**psmc1a (Proteasome (Prosome, macropain) 26S subunit, ATPase, 1a) in Danio rerio**

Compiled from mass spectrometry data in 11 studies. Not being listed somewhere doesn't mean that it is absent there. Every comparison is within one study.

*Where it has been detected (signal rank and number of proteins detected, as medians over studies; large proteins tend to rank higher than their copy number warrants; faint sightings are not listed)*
• larval trunk [rank 89 of 5700 (1 study)]
• sperm [rank 140 of 4700 (1 study)]
• larva [rank 360 of 3700 (2 studies, 250 to 470)]
• atrium [rank 550 of 5300 (1 study)]
• ventricle [rank 590 of 5000 (1 study)]
• eye [rank 440 of 2700 (1 study)]
• testis [rank 340 of 1100 (1 study)]
• endothelial cells [rank 550 of 2000 (1 study)]
• heart atrium [rank 520 of 830 (1 study)]
• PAC2 cells [rank 1800 of 6400 (1 study)]
• liver [rank 2800 of 5200 (1 study)]